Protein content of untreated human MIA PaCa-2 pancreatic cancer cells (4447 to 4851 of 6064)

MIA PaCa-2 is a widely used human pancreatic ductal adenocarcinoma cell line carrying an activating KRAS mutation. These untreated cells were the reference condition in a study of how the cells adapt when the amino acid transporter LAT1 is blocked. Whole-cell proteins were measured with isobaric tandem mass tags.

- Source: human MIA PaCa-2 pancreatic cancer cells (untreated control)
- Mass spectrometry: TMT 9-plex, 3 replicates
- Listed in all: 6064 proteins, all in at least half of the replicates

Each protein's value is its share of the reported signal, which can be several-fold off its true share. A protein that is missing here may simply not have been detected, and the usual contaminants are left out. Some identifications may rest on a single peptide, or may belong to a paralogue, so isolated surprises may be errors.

WDR6 (tRNA (34-2'-O)-methyltransferase regulator WDR6): 20 ppm; ASF1A (Histone chaperone ASF1A): 20 ppm; HMG20B (SWI/SNF-related matrix-associated actin-dependent regulator of chromatin subfamily E member 1-related): 20 ppm; ZNF316 (Zinc finger protein 316): 20 ppm; ERCC4 (DNA repair endonuclease XPF): 20 ppm; CDYL (Chromodomain Y-like protein): 20 ppm; THEM4 (Acyl-coenzyme A thioesterase THEM4): 20 ppm; DERL1 (Derlin-1): 20 ppm; PHF20 (PHD finger protein 20): 20 ppm; POLR3C (DNA-directed RNA polymerase III subunit RPC3): 20 ppm; ANKRD28 (Serine/threonine-protein phosphatase 6 regulatory ankyrin repeat subunit A): 20 ppm; DNAJC17 (DnaJ homolog subfamily C member 17): 20 ppm; TMUB1 (Transmembrane and ubiquitin-like domain-containing protein 1): 20 ppm; SLC25A26 (Mitochondrial S-adenosylmethionine carrier protein): 20 ppm; SUPT3H (Transcription initiation protein SPT3 homolog): 20 ppm; MZT2B (Mitotic-spindle organizing protein 2B): 20 ppm; SLC35F5 (Solute carrier family 35 member F5): 20 ppm; MTMR9 (Myotubularin-related protein 9): 20 ppm; ZNF143 (Zinc finger protein 143): 20 ppm; COL13A1 (Collagen alpha-1(XIII) chain): 19 ppm; SYNRG (Synergin gamma): 19 ppm; TARBP1 (tRNA (guanosine(18)-2'-O)-methyltransferase TARBP1): 19 ppm; CNOT3 (CCR4-NOT transcription complex subunit 3): 19 ppm; SLC30A9 (Proton-coupled zinc antiporter SLC30A9, mitochondrial): 19 ppm; AKT2 (RAC-beta serine/threonine-protein kinase): 19 ppm; AMOTL2 (Angiomotin-like protein 2): 19 ppm.
NRGN (Neurogranin): 19 ppm; PTDSS2 (Phosphatidylserine synthase 2): 19 ppm; NOL3 (Nucleolar protein 3): 19 ppm; GGA3 (ADP-ribosylation factor-binding protein GGA3): 19 ppm; COMTD1 (Catechol O-methyltransferase domain-containing protein 1): 19 ppm; JAK3 (Tyrosine-protein kinase JAK3): 19 ppm; ALG9 (Alpha-1,2-mannosyltransferase ALG9): 19 ppm; MAPK9 (Mitogen-activated protein kinase 9): 19 ppm; PYCR3 (Pyrroline-5-carboxylate reductase 3): 19 ppm; ASF1B (Histone chaperone ASF1B): 19 ppm; GM2A (Ganglioside GM2 activator): 19 ppm; VPS33B (Vacuolar protein sorting-associated protein 33B): 19 ppm; KYAT1 (Kynurenine--oxoglutarate transaminase 1): 19 ppm; MAPK14 (Mitogen-activated protein kinase 14): 19 ppm; GRK2 (Beta-adrenergic receptor kinase 1): 19 ppm; PARP4 (Protein mono-ADP-ribosyltransferase PARP4): 19 ppm; TLK1 (Serine/threonine-protein kinase tousled-like 1): 19 ppm; KCTD15 (BTB/POZ domain-containing protein KCTD15): 19 ppm; RING1 (E3 ubiquitin-protein ligase RING1): 19 ppm; TMEM41B (Transmembrane protein 41B): 19 ppm; ORC1 (Origin recognition complex subunit 1): 19 ppm; SNAPIN (SNARE-associated protein Snapin): 19 ppm; PVR (Poliovirus receptor): 19 ppm; SOWAHC (Ankyrin repeat domain-containing protein SOWAHC): 19 ppm; GTPBP3 (5-taurinomethyluridine-[tRNA] synthase subunit GTPB3, mitochondrial): 19 ppm; DPH1 (2-(3-amino-3-carboxypropyl)histidine synthase subunit 1): 19 ppm.
ING3 (Inhibitor of growth protein 3): 19 ppm; PHYKPL (5-phosphohydroxy-L-lysine phospho-lyase): 19 ppm; CLCN3 (H(+)/Cl(-) exchange transporter 3): 19 ppm; FIBP (Acidic fibroblast growth factor intracellular-binding protein): 19 ppm; DDX19B (ATP-dependent RNA helicase DDX19B): 19 ppm; FAM210B (Protein FAM210B, mitochondrial): 19 ppm; CSNK1G3 (Casein kinase I isoform gamma-3): 19 ppm; TFE3 (Transcription factor E3): 19 ppm; DNAJC16 (DnaJ homolog subfamily C member 16): 19 ppm; EXT2 (Exostosin-2): 19 ppm; TOP3A (DNA topoisomerase 3-alpha): 19 ppm; YPEL5 (Protein yippee-like 5): 19 ppm; CEBPG (CCAAT/enhancer-binding protein gamma): 19 ppm; STK25 (Serine/threonine-protein kinase 25): 19 ppm; YBEY (Endoribonuclease YbeY): 19 ppm; GGPS1 (Geranylgeranyl pyrophosphate synthase): 19 ppm; SLC12A7 (Solute carrier family 12 member 7): 19 ppm; PLPP1 (Phospholipid phosphatase 1): 19 ppm; RHOT1 (Mitochondrial Rho GTPase 1): 18 ppm; MED18 (Mediator of RNA polymerase II transcription subunit 18): 18 ppm; NBEAL2 (Neurobeachin-like protein 2): 18 ppm; TPM3 (Tropomyosin alpha-3 chain): 18 ppm; FMC1 (Protein FMC1 homolog): 18 ppm; FAM114A1 (Protein NOXP20): 18 ppm; SCML2 (Sex comb on midleg-like protein 2): 18 ppm; CRLF3 (Cytokine receptor-like factor 3): 18 ppm.
EOGT (EGF domain-specific O-linked N-acetylglucosamine transferase): 18 ppm; SAC3D1 (SAC3 domain-containing protein 1): 18 ppm; SNX14 (Sorting nexin-14): 18 ppm; RFXANK (DNA-binding protein RFXANK): 18 ppm; BCL7B (B-cell CLL/lymphoma 7 protein family member B): 18 ppm; FBXO2 (F-box only protein 2): 18 ppm; SUPT4H1 (Transcription elongation factor SPT4): 18 ppm; REEP6 (Receptor expression-enhancing protein 6): 18 ppm; OSGEP (tRNA N6-adenosine threonylcarbamoyltransferase): 18 ppm; CBX4 (E3 SUMO-protein ligase CBX4): 18 ppm; EPHB4 (Ephrin type-B receptor 4): 18 ppm; TMCO4 (Transmembrane and coiled-coil domain-containing protein 4): 18 ppm; FNTB (Protein farnesyltransferase subunit beta): 18 ppm; OTULIN (Ubiquitin thioesterase otulin): 18 ppm; NOP10 (H/ACA ribonucleoprotein complex subunit 3): 18 ppm; SPG21 (Maspardin): 18 ppm; SCAND1 (SCAN domain-containing protein 1): 18 ppm; DROSHA (Ribonuclease 3): 18 ppm; DGUOK (Deoxyguanosine kinase, mitochondrial): 18 ppm; UBAC1 (Ubiquitin-associated domain-containing protein 1): 18 ppm; LMF2 (Lipase maturation factor 2): 18 ppm; TDP2 (Tyrosyl-DNA phosphodiesterase 2): 18 ppm; CCK (Cholecystokinin): 18 ppm; BSDC1 (BSD domain-containing protein 1): 18 ppm; DHRS13 (Dehydrogenase/reductase SDR family member 13): 18 ppm; FAM78B (Protein FAM78B): 18 ppm.
TNRC6A (Trinucleotide repeat-containing gene 6A protein): 18 ppm; CHKA (Choline kinase alpha): 18 ppm; MASTL (Serine/threonine-protein kinase greatwall): 18 ppm; POU6F2 (POU domain, class 6, transcription factor 2): 18 ppm; CLN3 (Battenin): 18 ppm; PMS1 (PMS1 protein homolog 1): 18 ppm; RRN3 (RNA polymerase I-specific transcription initiation factor RRN3): 18 ppm; ATXN3 (Ataxin-3): 18 ppm; TMEM160 (Transmembrane protein 160): 18 ppm; NOP2 (28S rRNA (cytosine(4447)-C(5))-methyltransferase): 18 ppm; RFK (Riboflavin kinase): 18 ppm; OBI1 (ORC ubiquitin ligase 1): 18 ppm; CLDND1 (Claudin domain-containing protein 1): 18 ppm; RMND5A (E3 ubiquitin-protein transferase RMND5A): 18 ppm; USP32 (Ubiquitin carboxyl-terminal hydrolase 32): 18 ppm; RPIA (Ribose-5-phosphate isomerase): 18 ppm; STK32C (Serine/threonine-protein kinase 32C): 18 ppm; MT-CYB (Cytochrome b): 18 ppm; NAGA (Alpha-N-acetylgalactosaminidase): 18 ppm; PDXP (Chronophin): 18 ppm; RBM47 (RNA-binding protein 47): 18 ppm; ARRB2 (Beta-arrestin-2): 18 ppm; KIAA1671 (Uncharacterized protein KIAA1671): 18 ppm; REXO1 (RNA exonuclease 1 homolog): 18 ppm; MYO10 (Unconventional myosin-X): 18 ppm; UBE2A (Ubiquitin-conjugating enzyme E2 A): 18 ppm.
TWSG1 (Twisted gastrulation protein homolog 1): 18 ppm; INPP5K (Inositol polyphosphate 5-phosphatase K): 18 ppm; MYLK3 (Myosin light chain kinase 3): 18 ppm; SFXN4 (Sideroflexin-4): 18 ppm; BICD1 (Protein bicaudal D homolog 1): 18 ppm; DDR2 (Discoidin domain-containing receptor 2): 17 ppm; FSD1 (Fibronectin type III and SPRY domain-containing protein 1): 17 ppm; NKIRAS2 (NF-kappa-B inhibitor-interacting Ras-like protein 2): 17 ppm; WFS1 (Wolframin): 17 ppm; LRRC8E (Volume-regulated anion channel subunit LRRC8E): 17 ppm; PHYH (Phytanoyl-CoA dioxygenase, peroxisomal): 17 ppm; FNBP1L (Formin-binding protein 1-like): 17 ppm; RAB2B (Ras-related protein Rab-2B): 17 ppm; ZNF662 (Zinc finger protein 662): 17 ppm; TRAM1 (Translocating chain-associated membrane protein 1): 17 ppm; CDK2 (Cyclin-dependent kinase 2): 17 ppm; ANKRD17 (Ankyrin repeat domain-containing protein 17): 17 ppm; SDC1 (Syndecan-1): 17 ppm; AAK1 (AP2-associated protein kinase 1): 17 ppm; MAX (Protein max): 17 ppm; SDHAF3 (Succinate dehydrogenase assembly factor 3, mitochondrial): 17 ppm; PAIP2 (Polyadenylate-binding protein-interacting protein 2): 17 ppm; TTF1 (Transcription termination factor 1): 17 ppm; MIEN1 (Migration and invasion enhancer 1): 17 ppm; NARS2 (Asparaginyl-tRNA synthetase): 17 ppm; PHF10 (PHD finger protein 10): 17 ppm.
CD40 (Tumor necrosis factor receptor superfamily member 5): 17 ppm; IFI30 (Gamma-interferon-inducible lysosomal thiol reductase): 17 ppm; CEP170B (Centrosomal protein of 170 kDa protein B): 17 ppm; RAB29 (Ras-related protein Rab-7L1): 17 ppm; SLCO4A1 (Solute carrier organic anion transporter family member 4A1): 17 ppm; UQCC5 (Ubiquinol-cytochrome c reductase complex assembly factor 5): 17 ppm; INTS6 (Integrator complex subunit 6): 17 ppm; PUM2 (Pumilio homolog 2): 17 ppm; ASS1 (Argininosuccinate synthase): 17 ppm; TMLHE (Trimethyllysine dioxygenase, mitochondrial): 17 ppm; SCRN3 (Secernin-3): 17 ppm; COX11 (Cytochrome c oxidase assembly protein COX11, mitochondrial): 17 ppm; RALY (RNA-binding protein Raly): 17 ppm; OARD1 (ADP-ribose glycohydrolase OARD1): 17 ppm; CDR2L (Cerebellar degeneration-related protein 2-like): 17 ppm; BCLAF3 (BCLAF1 and THRAP3 family member 3): 17 ppm; SLC6A8 (Sodium- and chloride-dependent creatine transporter 1): 17 ppm; ATRAID (All-trans retinoic acid-induced differentiation factor): 17 ppm; POGLUT2 (Protein O-glucosyltransferase 2): 17 ppm; TMEM68 (DGAT1/2-independent enzyme synthesizing storage lipids): 17 ppm; RBMS1 (RNA-binding motif, single-stranded-interacting protein 1): 17 ppm; GMEB2 (Glucocorticoid modulatory element-binding protein 2): 17 ppm; TLK2 (Serine/threonine-protein kinase tousled-like 2): 17 ppm; CROT (Peroxisomal carnitine O-octanoyltransferase): 17 ppm; NAA20 (N-alpha-acetyltransferase 20): 17 ppm; GEMIN8 (Gem-associated protein 8): 17 ppm.
GGA1 (ADP-ribosylation factor-binding protein GGA1): 17 ppm; HDAC3 (Histone deacetylase 3): 17 ppm; RNASEH1 (Ribonuclease H1): 17 ppm; ZNF362 (Zinc finger protein 362): 17 ppm; CASKIN2 (Caskin-2): 17 ppm; METTL2A (tRNA N(3)-cytidine methyltransferase METTL2A): 17 ppm; SKA1 (SKA complex subunit 1): 17 ppm; TIMP2 (Metalloproteinase inhibitor 2): 17 ppm; ZNFX1 (NFX1-type zinc finger-containing protein 1): 17 ppm; BAD (Bcl2-associated agonist of cell death): 17 ppm; TIMM10B (Mitochondrial import inner membrane translocase subunit Tim10 B): 17 ppm; TXNL4B (Thioredoxin-like protein 4B): 17 ppm; SMAD2 (Mothers against decapentaplegic homolog 2): 17 ppm; ARHGEF17 (Rho guanine nucleotide exchange factor 17): 17 ppm; FHL3 (Four and a half LIM domains protein 3): 17 ppm; CENPN (Centromere protein N): 17 ppm; PCCA (Propionyl-CoA carboxylase alpha chain, mitochondrial): 17 ppm; CRELD2 (Protein disulfide isomerase CRELD2): 17 ppm; IFT20 (Intraflagellar transport protein 20 homolog): 17 ppm; BRCC3 (Lys-63-specific deubiquitinase BRCC36): 17 ppm; VPS13B (Intermembrane lipid transfer protein VPS13B): 17 ppm; EFR3A (Protein EFR3 homolog A): 17 ppm; C6orf47 (Uncharacterized protein C6orf47): 17 ppm; TAMM41 (Phosphatidate cytidylyltransferase, mitochondrial): 17 ppm; APOD (Apolipoprotein D): 17 ppm; SLC30A7 (Zinc transporter 7): 17 ppm.
PURA (Transcriptional activator protein Pur-alpha): 16 ppm; PARG (Poly(ADP-ribose) glycohydrolase): 16 ppm; CYBRD1 (Plasma membrane ascorbate-dependent reductase CYBRD1): 16 ppm; CACUL1 (CDK2-associated and cullin domain-containing protein 1): 16 ppm; ALAD (Delta-aminolevulinic acid dehydratase): 16 ppm; AKR1B1 (Aldo-keto reductase family 1 member B1): 16 ppm; TMEM104 (Transmembrane protein 104): 16 ppm; OTUD5 (OTU domain-containing protein 5): 16 ppm; SUV39H1 (Histone-lysine N-methyltransferase SUV39H1): 16 ppm; PRRC2B (Protein PRRC2B): 16 ppm; SFT2D3 (Vesicle transport protein SFT2C): 16 ppm; DGKE (Diacylglycerol kinase epsilon): 16 ppm; TMEM123 (Porimin): 16 ppm; ISCA1 (Iron-sulfur cluster assembly 1 homolog, mitochondrial): 16 ppm; PRMT7 (Protein arginine N-methyltransferase 7): 16 ppm; CCDC22 (Coiled-coil domain-containing protein 22): 16 ppm; DOCK1 (Dedicator of cytokinesis protein 1): 16 ppm; TMEM38A (Trimeric intracellular cation channel type A): 16 ppm; UBE2T (Ubiquitin-conjugating enzyme E2 T): 16 ppm; MAP4K4 (Mitogen-activated protein kinase kinase kinase kinase 4): 16 ppm; HAUS5 (HAUS augmin-like complex subunit 5): 16 ppm; DMAP1 (DNA methyltransferase 1-associated protein 1): 16 ppm; SSH3 (Protein phosphatase Slingshot homolog 3): 16 ppm; COG7 (Conserved oligomeric Golgi complex subunit 7): 16 ppm; NARF (Nuclear prelamin A recognition factor): 16 ppm; POM121 (Nuclear envelope pore membrane protein POM 121): 16 ppm.
ARRDC1 (Arrestin domain-containing protein 1): 16 ppm; SREK1IP1 (Protein SREK1IP1): 16 ppm; MYCBP2 (E3 ubiquitin-protein ligase MYCBP2): 16 ppm; UBR3 (E3 ubiquitin-protein ligase UBR3): 16 ppm; ISOC1 (Isochorismatase domain-containing protein 1): 16 ppm; TSPYL2 (Testis-specific Y-encoded-like protein 2): 16 ppm; PCBD2 (Pterin-4-alpha-carbinolamine dehydratase 2): 16 ppm; CAGE1 (Cancer-associated gene 1 protein): 16 ppm; INO80B (INO80 complex subunit B): 16 ppm; HAO2 (2-Hydroxyacid oxidase 2): 16 ppm; ZNF48 (Zinc finger protein 48): 16 ppm; TBC1D8B (TBC1 domain family member 8B): 16 ppm; ATPAF1 (ATP synthase mitochondrial F1 complex assembly factor 1): 16 ppm; TMEM161B (Transmembrane protein 161B): 16 ppm; UBR1 (E3 ubiquitin-protein ligase UBR1): 16 ppm; NISCH (Nischarin): 16 ppm; CUX1 (Homeobox protein cut-like 1): 16 ppm; HSP90AA4P (Putative heat shock protein HSP 90-alpha A4): 16 ppm; RYR1 (Ryanodine receptor 1): 16 ppm; RNF141 (RING finger protein 141): 16 ppm; CKS1B (Cyclin-dependent kinases regulatory subunit 1): 16 ppm; FASTKD1 (FAST kinase domain-containing protein 1, mitochondrial): 16 ppm; PHKA2 (Phosphorylase b kinase regulatory subunit alpha, liver isoform): 16 ppm; CNOT10 (CCR4-NOT transcription complex subunit 10): 16 ppm; PTCD2 (Pentatricopeptide repeat-containing protein 2, mitochondrial): 16 ppm; RNF113A (E3 ubiquitin-protein ligase RNF113A): 16 ppm.
KCNN4 (Intermediate conductance calcium-activated potassium channel protein 4): 16 ppm; CMIP (C-Maf-inducing protein): 16 ppm; SPAST (Spastin): 16 ppm; RIMOC1 (RAB7A-interacting MON1-CCZ1 complex subunit 1): 16 ppm; BIRC2 (Baculoviral IAP repeat-containing protein 2): 16 ppm; DIP2B (Disco-interacting protein 2 homolog B): 16 ppm; SMIM15 (Small integral membrane protein 15): 16 ppm; FDX2 (Ferredoxin-2, mitochondrial): 16 ppm; TTC12 (Tetratricopeptide repeat protein 12): 16 ppm; GINS2 (DNA replication complex GINS protein PSF2): 16 ppm; PCBP4 (Poly(rC)-binding protein 4): 16 ppm; FN1 (Fibronectin): 16 ppm; ORC6 (Origin recognition complex subunit 6): 16 ppm; NUBP2 (Cytosolic Fe-S cluster assembly factor NUBP2): 16 ppm; CTU2 (Cytoplasmic tRNA 2-thiolation protein 2): 16 ppm; IFI35 (Interferon-induced 35 kDa protein): 16 ppm; SLC26A6 (Solute carrier family 26 member 6): 16 ppm; PATJ (InaD-like protein): 16 ppm; ANGEL2 (Protein angel homolog 2): 16 ppm; DYNLT1 (Dynein light chain Tctex-type 1): 15 ppm; SCAI (Protein SCAI): 15 ppm; KNL1 (Outer kinetochore KNL1 complex subunit KNL1): 15 ppm; BRAP (BRCA1-associated protein): 15 ppm; ANKRD52 (Serine/threonine-protein phosphatase 6 regulatory ankyrin repeat subunit C): 15 ppm; PFKFB2 (6-phosphofructo-2-kinase/fructose-2,6-bisphosphatase 2): 15 ppm; PPT2 (Lysosomal thioesterase PPT2): 15 ppm.
PLD2 (Phospholipase D2): 15 ppm; sp_KRHB1_HUMAN_: 15 ppm; AREG (Amphiregulin): 15 ppm; DUSP12 (Dual specificity protein phosphatase 12): 15 ppm; TMEM179B (Transmembrane protein 179B): 15 ppm; DHX34 (Probable ATP-dependent RNA helicase DHX34): 15 ppm; CIZ1 (Cip1-interacting zinc finger protein): 15 ppm; DCAF11 (DDB1- and CUL4-associated factor 11): 15 ppm; TRNAU1AP (tRNA selenocysteine 1-associated protein 1): 15 ppm; NUDT16L1 (Tudor-interacting repair regulator protein): 15 ppm; PRKAB1 (5'-AMP-activated protein kinase subunit beta-1): 15 ppm; SMG1 (Serine/threonine-protein kinase SMG1): 15 ppm; SDR39U1 (Epimerase family protein SDR39U1): 15 ppm; NUDT4 (Diphosphoinositol polyphosphate phosphohydrolase 2): 15 ppm; SPINDOC (Spindlin interactor and repressor of chromatin-binding protein): 15 ppm; LMBRD1 (Lysosomal cobalamin transport escort protein LMBD1): 15 ppm; ZKSCAN8 (Zinc finger protein with KRAB and SCAN domains 8): 15 ppm; SPAG8 (Sperm-associated antigen 8): 15 ppm; PPIC (Peptidyl-prolyl cis-trans isomerase C): 15 ppm; CYB561A3 (Lysosomal membrane ascorbate-dependent ferrireductase CYB561A3): 15 ppm; RNF185 (E3 ubiquitin-protein ligase RNF185): 15 ppm; FANCA (Fanconi anemia group A protein): 15 ppm; POLB (DNA polymerase beta): 15 ppm; UBE2J1 (Ubiquitin-conjugating enzyme E2 J1): 15 ppm; sp_CASB_BOVIN_: 15 ppm; NCKIPSD (NCK-interacting protein with SH3 domain): 15 ppm.
POLR3D (DNA-directed RNA polymerase III subunit RPC4): 15 ppm; ZWINT (Outer kinetochore KNL1 complex subunit ZWINT): 15 ppm; CADM4 (Cell adhesion molecule 4): 15 ppm; USP4 (Ubiquitin carboxyl-terminal hydrolase 4): 15 ppm; WDR73 (Integrator complex assembly factor WDR73): 15 ppm; ABCA9 (ATP-binding cassette sub-family A member 9): 15 ppm; SMURF2 (E3 ubiquitin-protein ligase SMURF2): 15 ppm; EP300 (Histone acetyltransferase p300): 15 ppm; CDKN3 (Cyclin-dependent kinase inhibitor 3): 15 ppm; TP53BP2 (Apoptosis-stimulating of p53 protein 2): 15 ppm; ZBTB38 (Zinc finger and BTB domain-containing protein 38): 15 ppm; STK4 (Serine/threonine-protein kinase 4): 15 ppm; RNF114 (E3 ubiquitin-protein ligase RNF114): 15 ppm; TRAPPC11 (Trafficking protein particle complex subunit 11): 15 ppm; ACTR6 (Actin-related protein 6): 15 ppm; UBP1 (Upstream-binding protein 1): 15 ppm; EMP3 (Epithelial membrane protein 3): 15 ppm; SPINT2 (Kunitz-type protease inhibitor 2): 15 ppm; FAM81A (Protein FAM81A): 15 ppm; BLOC1S1 (Biogenesis of lysosome-related organelles complex 1 subunit 1): 15 ppm; C18orf32 (UPF0729 protein C18orf32): 15 ppm; OTUD4 (OTU domain-containing protein 4): 15 ppm; SPAG9 (C-Jun-amino-terminal kinase-interacting protein 4): 15 ppm; ABCC5 (ATP-binding cassette sub-family C member 5): 15 ppm; CRYL1 (Lambda-crystallin homolog): 15 ppm; SFXN3 (Sideroflexin-3): 15 ppm.
SIKE1 (Suppressor of IKBKE 1): 15 ppm; RAPGEF2 (Rap guanine nucleotide exchange factor 2): 15 ppm; TCEAL3 (Transcription elongation factor A protein-like 3): 15 ppm; MAPK12 (Mitogen-activated protein kinase 12): 15 ppm; CNOT2 (CCR4-NOT transcription complex subunit 2): 15 ppm; MT1A (Metallothionein-1A): 15 ppm; BIRC5 (Baculoviral IAP repeat-containing protein 5): 15 ppm; AURKAIP1 (Small ribosomal subunit protein mS38): 15 ppm; CLN5 (Bis(monoacylglycero)phosphate synthase CLN5): 15 ppm; RRM2B (Ribonucleoside-diphosphate reductase subunit M2 B): 15 ppm; MYL9 (Myosin regulatory light polypeptide 9): 15 ppm; BCAS3 (BCAS3 microtubule associated cell migration factor): 15 ppm; TTC17 (Tetratricopeptide repeat protein 17): 15 ppm; PET100 (Protein PET100 homolog, mitochondrial): 15 ppm; STK38L (Serine/threonine-protein kinase 38-like): 15 ppm; CAMSAP1 (Calmodulin-regulated spectrin-associated protein 1): 15 ppm; BMP2K (BMP-2-inducible protein kinase): 15 ppm; GPR89B (Golgi pH regulator B): 15 ppm; ARMH3 (Armadillo-like helical domain-containing protein 3): 15 ppm; EDRF1 (Erythroid differentiation-related factor 1): 15 ppm; SELENOK (Selenoprotein K): 15 ppm; SLC35B4 (Nucleotide sugar transporter SLC35B4): 14 ppm; MTM1 (Myotubularin): 14 ppm; TIMELESS (Protein timeless homolog): 14 ppm; RAB11FIP1 (Rab11 family-interacting protein 1): 14 ppm; BCL7C (B-cell CLL/lymphoma 7 protein family member C): 14 ppm.
CHDH (Choline dehydrogenase, mitochondrial): 14 ppm; CMC1 (COX assembly mitochondrial protein homolog): 14 ppm; TRAPPC13 (Trafficking protein particle complex subunit 13): 14 ppm; CCDC85C (Coiled-coil domain-containing protein 85C): 14 ppm; NLRP5 (NACHT, LRR and PYD domains-containing protein 5): 14 ppm; TSC22D2 (TSC22 domain family protein 2): 14 ppm; LENG9 (Leukocyte receptor cluster member 9): 14 ppm; SIN3B (Paired amphipathic helix protein Sin3b): 14 ppm; SLC34A3 (Sodium-dependent phosphate transport protein 2C): 14 ppm; NIT1 (Deaminated glutathione amidase): 14 ppm; PTCD1 (Pentatricopeptide repeat-containing protein 1, mitochondrial): 14 ppm; OSTM1 (Osteopetrosis-associated transmembrane protein 1): 14 ppm; FANCG (Fanconi anemia group G protein): 14 ppm; TMEM131 (Transmembrane protein 131): 14 ppm; YEATS4 (YEATS domain-containing protein 4): 14 ppm; MTMR12 (Myotubularin-related protein 12): 14 ppm; PCDHGB5 (Protocadherin gamma-B5): 14 ppm; SLC35F2 (Solute carrier family 35 member F2): 14 ppm; PIP4K2B (Phosphatidylinositol 5-phosphate 4-kinase type-2 beta): 14 ppm; XYLB (Xylulose kinase): 14 ppm; ZZZ3 (ZZ-type zinc finger-containing protein 3): 14 ppm; MIER1 (Mesoderm induction early response protein 1): 14 ppm; ATP6V1F (V-type proton ATPase subunit F): 14 ppm; CRBN (Protein cereblon): 14 ppm; LIG4 (DNA ligase 4): 14 ppm; BRAF (Serine/threonine-protein kinase B-raf): 14 ppm.
DAPK3 (Death-associated protein kinase 3): 14 ppm; SLC25A33 (Solute carrier family 25 member 33): 14 ppm; TMEM259 (Membralin): 14 ppm; IFIT3 (Interferon-induced protein with tetratricopeptide repeats 3): 14 ppm; MARCHF6 (E3 ubiquitin-protein ligase MARCHF6): 14 ppm; INSR (Insulin receptor): 14 ppm; SERF2 (Small EDRK-rich factor 2): 14 ppm; ACD (Adrenocortical dysplasia protein homolog): 14 ppm; A4GALT (Lactosylceramide 4-alpha-galactosyltransferase): 14 ppm; NCR3LG1 (Natural cytotoxicity triggering receptor 3 ligand 1): 14 ppm; RBMS2 (RNA-binding motif, single-stranded-interacting protein 2): 14 ppm; UGT1A5 (UDP-glucuronosyltransferase 1A5): 14 ppm; VAMP5 (Vesicle-associated membrane protein 5): 14 ppm; TTC21B (Tetratricopeptide repeat protein 21B): 14 ppm; TM2D1 (TM2 domain-containing protein 1): 14 ppm.